Title: Gpnmb (Transmembrane glycoprotein NMB) in Rattus norvegicus

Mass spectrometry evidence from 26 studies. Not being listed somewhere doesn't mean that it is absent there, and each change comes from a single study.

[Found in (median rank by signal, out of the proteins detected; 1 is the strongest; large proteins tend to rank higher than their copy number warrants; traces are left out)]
- NR8383 cells  no. 150 of 3700 (2 studies, 94 to 210)
- NR8383 macrophages  no. 110 of 1300 (1 study)
- bone marrow mesenchymal stromal cells  no. 1100 of 7300 (1 study)
- atrial cardiomyocytes  no. 1000 of 4400 (1 study)
- cardiomyocyte-neuron co-culture  no. 860 of 2500 (1 study)
- cardiomyocytes  no. 1200 of 4000 (3 studies, 260 to 3000)
- cerebral cortex  no. 1400 of 3900 (1 study)
- biotube graft  no. 930 of 1600 (1 study)
- cardiac fibroblasts  no. 1300 of 2800 (1 study)
- Sertoli cells  no. 1900 of 4400 (1 study)
- spinal cord  no. 2000 of 3900 (2 studies, 1400 to 2700)
- liver  no. 2700 of 4100 (3 studies, 1000 to 4400)
- spermatocytes  no. 2900 of 4300 (1 study)

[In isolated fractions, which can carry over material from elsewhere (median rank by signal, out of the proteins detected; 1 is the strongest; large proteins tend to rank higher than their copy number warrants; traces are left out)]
- NR8383 cells, culture medium  no. 10 of 450 (1 study)
- NR8383 macrophages, culture medium  no. 12 of 540 (1 study)
- cortical neurons, cell surface  no. 93 of 830 (1 study)

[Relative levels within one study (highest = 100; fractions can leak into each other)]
- tumor cell spheroids 100, microvascular fragment spheroids 47, angiotumoroids 43

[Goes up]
- MCAO with 7 days reperfusion vs sham — right cerebral cortex of adult rats — 4.3-fold (n=4)
- MCAO with 14 days reperfusion vs sham — right cerebral cortex of adult rats — 3.7-fold (n=4)
- NHE6 knockout vs wild type — hippocampus of young (1.5-month-old) male rats — 3.8-fold (n=7)
- NHE6 knockout vs wild type — hippocampus of 8.5-month-old male rats — 6.1-fold (n=7)
- 3 days of differentiation vs undifferentiated myoblasts — membrane-enriched fraction of rat L6 myoblast cell line differentiated into myotubes — 2.5-fold (n=3)
- 7-day myotubes vs undifferentiated myoblasts — membrane-enriched fraction of rat L6 myoblast cell line differentiated into myotubes — 4.5-fold (n=3)
- 6 h after oleic acid vs before treatment — lung tissue of rats — 1.7-fold (n=3)
- 24 h after oleic acid vs before treatment — lung tissue of rats — 3.7-fold (n=3)
- Torin1 vs untreated, wild type — rat RCS chondrosarcoma cells — 1.8-fold (n=4)
- Torin1 vs untreated, Fam134a knockout — rat RCS chondrosarcoma cells — 2.6-fold (n=4)
- Torin1 vs untreated, Fam134a/b/c triple knockout — rat RCS chondrosarcoma cells — 1.8-fold (n=4)

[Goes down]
- angiotumoroid (tumor cells plus microvascular fragments) vs tumor cell spheroid — angiotumoroids of primary rat breast tumor cells co-cultured with adipose-derived microvascular fragments in low-attachment culture vs spheroids of primary rat breast tumor cells grown in low-attachment culture — 2.3-fold (n=4)
- 10 µg/ml Poly(I:C) vs untreated — rat NR8383 alveolar macrophage cells — 3.9-fold (n=3)
- iE-DAP (24 h) vs untreated — rat alveolar macrophage NR8383 cells — 1.6-fold (n=4)

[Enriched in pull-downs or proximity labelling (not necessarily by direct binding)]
- AKAP2 immunoprecipitation vs control IgG — anti-AKAP2 immunoprecipitations from primary rat cardiac fibroblasts — 12-fold (n=3)
- PDE2A2-mCherry pull-down vs mCherry alone — RFP-Trap pull-downs from neonatal rat ventricular myocytes — 2.4-fold (n=3)
- PDE3A1-mCherry pull-down vs mCherry alone — RFP-Trap pull-downs from neonatal rat ventricular myocytes — 3.9-fold (n=3)
- PDE3A2-mCherry pull-down vs mCherry alone — RFP-Trap pull-downs from neonatal rat ventricular myocytes — 2.7-fold (n=3)

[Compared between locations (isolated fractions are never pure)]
- defect callus with scaffold vs contralateral bone, non-diabetic rats, 21 days — femoral bone tissue of rats — 2.6-fold higher (n=4)
- defect callus with scaffold vs contralateral bone, diabetic rats, 21 days — femoral bone tissue of rats — 3.7-fold higher (n=4)